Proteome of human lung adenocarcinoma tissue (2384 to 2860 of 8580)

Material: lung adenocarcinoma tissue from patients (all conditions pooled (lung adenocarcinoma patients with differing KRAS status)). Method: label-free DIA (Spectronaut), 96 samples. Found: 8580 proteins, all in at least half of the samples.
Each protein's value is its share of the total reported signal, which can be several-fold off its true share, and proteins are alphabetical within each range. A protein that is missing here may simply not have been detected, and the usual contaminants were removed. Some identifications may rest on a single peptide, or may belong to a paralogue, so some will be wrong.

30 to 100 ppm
AAAS [Q9NRG9]; AAMDC [Q9H7C9]; AARSD1 [Q9BTE6]; ABCA3 [Q99758]; ABI3 [Q9P2A4]; ABR [Q12979]; ACACA [Q13085]; ACSL4 [O60488]; ACSS2 [Q9NR19]; ACTL6A [O96019]; ACYP2 [P14621]; ADIRF [Q15847]; ADK [P55263]; AGFG1 [P52594]; AGO2 [Q9UKV8]; AGPS [O00116]; AK4 [P27144]; ALG5 [Q9Y673]; AMPD3 [Q01432]; ANKRD22 [Q5VYY1]; ANXA13 [P27216]; AP1G2 [O75843]; AP1M2 [Q9Y6Q5]; APPL1 [Q9UKG1]; AQP1 [P29972]; ARAP1 [Q96P48].
ARFIP1 [P53367]; ARHGAP29 [Q52LW3]; ARHGEF6 [Q15052]; ARL3 [P36405]; ARL6IP6 [Q8N6S5]; ARRB1 [P49407]; ATAD3A [Q9NVI7]; ATP5IF1 [Q9UII2]; ATXN10 [Q9UBB4]; BABAM2 [Q9NXR7]; BAIAP2 [Q9UQB8]; BASP1 [P80723]; BCL2L1 [Q07817]; BCL2L13 [Q9BXK5]; BCS1L [Q9Y276]; BORCS5 [Q969J3]; BPI [P17213]; BTN3A3 [O00478]; C4B [P0C0L5]; C7orf50; CAMK1D [Q8IU85]; CARS2 [Q9HA77]; CBFB [Q13951]; CBX3 [Q13185]; CCDC168 [Q8NDH2]; CCDC6 [Q16204].
CD2AP [Q9Y5K6]; CD2BP2 [O95400]; CD34 [P28906]; CD81 [P60033]; CDC42EP1 [Q00587]; CDK12 [Q9NYV4]; CELF2 [O95319]; CERS2 [Q96G23]; CHD4 [Q14839]; CHID1 [Q9BWS9]; CHMP1A [Q9HD42]; CHMP4A [Q9BY43]; CHMP4B [Q9H444]; CHMP6 [Q96FZ7]; CHRAC1 [Q9NRG0]; CISD2 [Q8N5K1]; CLDN4 [O14493]; CLEC3B [P05452]; CLPTM1L [Q96KA5]; CLTB [P09497]; CNBP [P62633]; CNOT1 [A5YKK6]; CNP [P09543]; COA6 [Q5JTJ3]; COA7 [Q96BR5]; COG5 [Q9UP83].
COG7 [P83436]; COG8 [Q96MW5]; COL4A4 [P53420]; COL7A1 [Q02388]; COMMD4 [Q9H0A8]; COMMD5 [Q9GZQ3]; COPS2 [P61201]; COPS4 [Q9BT78]; COPS6 [Q7L5N1]; COPS7A [Q9UBW8]; COQ8A [Q8NI60]; COX7C [P15954]; CPM [P14384]; CPSF1 [Q10570]; CPT1A [P50416]; CRABP1 [P29762]; CTPS1 [P17812]; CXCL13 [O43927]; CYGB [Q8WWM9]; DAG1 [Q14118]; DAP3 [P51398]; DCTN4 [Q9UJW0]; DDX60 [Q8IY21]; DNAJA1 [P31689]; DNAJC3 [Q13217]; DNASE2 [O00115].
DPYD [Q12882]; DSG2 [Q14126]; DYNC1I2 [Q13409]; EEA1 [Q15075]; EEFSEC [P57772]; EHHADH [Q08426]; EI24 [O14681]; EIF1AY [O14602]; EIF2AK2 [P19525]; EIF2B1 [Q14232]; EIF2B3 [Q9NR50]; EIF2B4 [Q9UI10]; EIF3H [O15372]; EIF4E2 [O60573]; EIF4G3 [O43432]; EIF5B [O60841]; EIF6 [P56537]; EIPR1 [Q53HC9]; ELN [P15502]; ELOC [Q15369]; EMC4 [Q5J8M3]; EMG1 [Q92979]; EML4 [Q9HC35]; ENPP4 [Q9Y6X5]; ENY2 [Q9NPA8]; EPB42 [P16452].
EPHA2 [P29317]; EPS15 [P42566]; ERI3 [O43414]; ERLEC1 [Q96DZ1]; EXOC2 [Q96KP1]; EXOC7 [Q9UPT5]; F9 [P00740]; FADD [Q13158]; FAHD2A [Q96GK7]; FBLN5 [Q9UBX5]; FCSK [Q8N0W3]; FEN1 [P39748]; FIBP [O43427]; FKBP5 [Q13451]; FLNC [Q14315]; FN3K [Q9H479]; FOXK1 [P85037]; FUBP3 [Q96I24]; G3BP2 [Q9UN86]; GALNS [P34059]; GART [P22102]; GCLC [P48506]; GCLM [P48507]; GGA2 [Q9UJY4]; GHITM [Q9H3K2]; GIPC1 [O14908].
GIT1 [Q9Y2X7]; GLG1 [Q92896]; GLRX5 [Q86SX6]; GNAI1 [P63096]; GOLPH3L [Q9H4A5]; GRPEL1 [Q9HAV7]; GSTM2 [P28161]; GYS1 [P13807]; H1-1 [Q02539]; HACD2 [Q6Y1H2]; HAX1 [O00165]; HDAC2 [Q92769]; HDGFL3 [Q9Y3E1]; HDHD3 [Q9BSH5]; HEBP2 [Q9Y5Z4]; HERC4 [Q5GLZ8]; HPGDS [O60760]; HSDL1 [Q3SXM5]; HSPA13 [P48723]; HSPB6 [O14558]; HVCN1 [Q96D96]; IAH1 [Q2TAA2]; IDE [P14735]; IDUA [P35475]; IFITM3 [Q01628]; IFT27 [Q9BW83].
IGKV4-1 [P06312]; IGLV3-10 [A0A075B6K4]; IGLV3-9 [A0A075B6K5]; IKBKE [Q14164]; IL4I1 [Q96RQ9]; IMPACT [Q9P2X3]; IMPDH2 [P12268]; INPP5F [Q9Y2H2]; IPO9 [Q96P70]; ITGA6 [P23229]; ITGB5 [P18084]; KIF21A [Q7Z4S6]; KPNA4 [O00629]; KRTCAP2 [Q8N6L1]; KYNU [Q16719]; LACTB [P83111]; LAMA3 [Q16787]; LAMA4 [Q16363]; LAMB1 [P07942]; LARS2 [Q15031]; LBH [Q53QV2]; LEMD3 [Q9Y2U8]; LGALS4 [P56470]; LSM1 [O15116]; LSM14A [Q8ND56]; LUC7L3 [O95232].
MAN2B2 [Q9Y2E5]; MAN2C1 [Q9NTJ4]; MAP2K2 [P36507]; MCM3 [P25205]; MCTS1 [Q9ULC4]; MDP1 [Q86V88]; MFSD1 [Q9H3U5]; MGAT1 [P26572]; MGLL [Q99685]; MMAB [Q96EY8]; MMP14 [P50281]; MMS19 [Q96T76]; MMUT [P22033]; MON2 [Q7Z3U7]; MOXD1 [Q6UVY6]; MPP1 [Q00013]; MRE11 [P49959]; MRI1 [Q9BV20]; MRPL37 [Q9BZE1]; MRPL4 [Q9BYD3]; MRPL47 [Q9HD33]; MRPL54 [Q6P161]; MRPS11 [P82912]; MRPS16 [Q9Y3D3]; MRPS2 [Q9Y399]; MRPS36.
MRRF [Q96E11]; MT-ND3 [P03897]; MTA2 [O94776]; MTAP [Q13126]; MTHFD1L [Q6UB35]; MTPN [P58546]; MTX1 [Q13505]; MVD [P53602]; MX1 [P20591]; MYCBP [Q99417]; MYD88 [Q99836]; MYO1E [Q12965]; NAA15 [Q9BXJ9]; NAE1 [Q13564]; NAT14 [Q8WUY8]; NCBP2 [P52298]; NCEH1 [Q6PIU2]; NDUFA12 [Q9UI09]; NDUFA7 [O95182]; NDUFAF2 [Q8N183]; NDUFAF3 [Q9BU61]; NDUFAF5 [Q5TEU4]; NDUFB5 [O43674]; NDUFS6 [O75380]; NELFCD [Q8IXH7]; NFKB2 [Q00653].
NFS1 [Q9Y697]; NFU1 [Q9UMS0]; NLN [Q9BYT8]; NLRX1 [Q86UT6]; NME2P1 [O60361]; NMES1 [Q9C002]; NPC1 [O15118]; NPTN [Q9Y639]; NQO1 [P15559]; NRBP1 [Q9UHY1]; NRM [Q8IXM6]; NT5C2 [P49902]; NT5E [P21589]; NUDT16L1 [Q9BRJ7]; NUDT2 [P50583]; NUP107 [P57740]; NUP160 [Q12769]; NUP93 [Q8N1F7]; OAS2 [P29728]; OVCA2 [Q8WZ82]; P4HA2 [O15460]; PACSIN3 [Q9UKS6]; PADI2 [Q9Y2J8]; PALM [O75781]; PAPOLA [P51003]; PAPSS1 [O43252].
PARD6G [Q9BYG4]; PARVA [Q9NVD7]; PCCA [P05165]; PCLO [Q9Y6V0]; PDE12 [Q6L8Q7]; PDHX [O00330]; PDK1 [Q15118]; PDLIM4 [P50479]; PDLIM5 [Q96HC4]; PDXP [Q96GD0]; PEA15 [Q15121]; PELP1 [Q8IZL8]; PFDN4 [Q9NQP4]; PHYHD1 [Q5SRE7]; PI4K2A [Q9BTU6]; PICALM [Q13492]; PIN1 [Q13526]; PITPNA [Q00169]; PKN1 [Q16512]; PLCB3 [Q01970]; PLCG1 [P19174]; PLCH1 [Q4KWH8]; PLGRKT [Q9HBL7]; PLPP3 [O14495]; PMP2 [P02689]; PNPLA6 [Q8IY17].
POFUT1 [Q9H488]; POFUT2 [Q9Y2G5]; POLDIP3 [Q9BY77]; POLR2B [P30876]; PON3 [Q15166]; PPIH [O43447]; PPIL3 [Q9H2H8]; PPM1A [P35813]; PPP3R1 [P63098]; PRF1 [P14222]; PRKAG1 [P54619]; PRKCD [Q05655]; PRKD2 [Q9BZL6]; PRKRA [O75569]; PRPF38A [Q8NAV1]; PRPF40A [O75400]; PRPS1 [P60891]; PRXL2A [Q9BRX8]; PSMB7 [Q99436]; PSME3 [P61289]; PTGES2 [Q9H7Z7]; PTGR1 [Q14914]; PTGR3 [Q8N4Q0]; PTGS1 [P23219]; PTK2 [Q05397]; PTPRA [P18433].
PTTG1IP [P53801]; PUS1 [Q9Y606]; PXMP4 [Q9Y6I8]; QNG1 [Q5T6V5]; QTRT1 [Q9BXR0]; RAB12 [Q6IQ22]; RAB13 [P51153]; RAB1A [P62820]; RABL3 [Q5HYI8]; RAD50 [Q92878]; RALA [P11233]; RANBP3 [Q9H6Z4]; RASSF2 [P50749]; RBM12B [Q8IXT5]; RBM15 [Q96T37]; RBM22 [Q9NW64]; RBMS1 [P29558]; RBMXL1 [Q96E39]; RBP5 [P82980]; RCN2 [Q14257]; RDH13 [Q8NBN7]; RECQL [P46063]; RER1 [O15258]; RETN [Q9HD89]; RIC8A [Q9NPQ8]; RIDA [P52758].
RNASET2 [O00584]; RNF213 [Q63HN8]; ROCK2 [O75116]; RPA2 [P15927]; RPA3 [P35244]; RUSF1 [Q96GQ5]; SAA4 [P35542]; SAE1 [Q9UBE0]; SAP18 [O00422]; SARS2 [Q9NP81]; SCAMP4 [Q969E2]; SDHC [Q99643]; SEC11C [Q9BY50]; SEC24A [O95486]; SEC61A2 [Q9H9S3]; SEH1L [Q96EE3]; SELENOI [Q9C0D9]; SEPTIN10 [Q9P0V9]; SF3B4 [Q15427]; SFXN1 [Q9H9B4]; SHC1 [P29353]; SHTN1 [A0MZ66]; SIRPA [P78324]; SKIC8 [Q9GZS3]; SLC1A5 [Q15758]; SLC27A1 [Q6PCB7].
SMC3 [Q9UQE7]; SMPDL3B [Q92485]; SNF8 [Q96H20]; SNX25 [Q9H3E2]; SNX30 [Q5VWJ9]; SORBS1 [Q9BX66]; SPACDR [Q8IZ16]; SPPL2A [Q8TCT8]; SPTB [P11277]; SPTLC1 [O15269]; SRP72 [O76094]; SRRT [Q9BXP5]; SRXN1 [Q9BYN0]; STAT2 [P52630]; STRADB [Q9C0K7]; STRIP1 [Q5VSL9]; STX5 [Q13190]; STX6 [O43752]; STXBP2 [Q15833]; SUN2 [Q9UH99]; SUOX [P51687]; SYTL1 [Q8IYJ3]; TAF15 [Q92804]; TBC1D15 [Q8TC07]; THEMIS2 [Q5TEJ8]; THOC6 [Q86W42].
THUMPD1 [Q9NXG2]; TIAL1 [Q01085]; TIMM23 [O14925]; TIMM44 [O43615]; TIPRL [O75663]; TJP2 [Q9UDY2]; TLE1 [Q04724]; TLE2 [Q04725]; TM7SF2 [O76062]; TMBIM1 [Q969X1]; TMCO1 [Q9UM00]; TMED4 [Q7Z7H5]; TMEM119 [Q4V9L6]; TMEM179B [Q7Z7N9]; TMEM50A [O95807]; TMEM63A [O94886]; TNPO3 [Q9Y5L0]; TNS3 [Q68CZ2]; TNXB [P22105]; TOM1 [O60784]; TOR4A [Q9NXH8]; TP53RK [Q96S44]; TPPP [O94811]; TRAPPC5 [Q8IUR0]; TRIM47 [Q96LD4]; TRNT1 [Q96Q11].
TSNAX [Q99598]; TXNRD2 [Q9NNW7]; UAP1L1 [Q3KQV9]; UBE2A [P49459]; UBFD1 [O14562]; UBLCP1 [Q8WVY7]; UBQLN4 [Q9NRR5]; UBTD1 [Q9HAC8]; UBXN4 [Q92575]; UBXN6 [Q9BZV1]; UBXN7 [O94888]; UFM1 [P61960]; UNC13D [Q70J99]; UNC45A [Q9H3U1]; UNC93B1 [Q9H1C4]; UPP1 [Q16831]; URM1 [Q9BTM9]; USP10 [Q14694]; VAMP3 [Q15836]; VAV1 [P15498]; VMP1 [Q96GC9]; VPS16 [Q9H269]; VPS18 [Q9P253]; VPS26C [O14972]; VTI1B [Q9UEU0]; WASF2 [Q9Y6W5].
WASHC4 [Q2M389]; WASHC5 [Q12768]; WASL [O00401]; WDR18 [Q9BV38]; WDR33 [Q9C0J8]; WDR5 [P61964]; ZCCHC8 [Q6NZY4]; ZMPSTE24 [O75844]; ZRANB2 [O95218].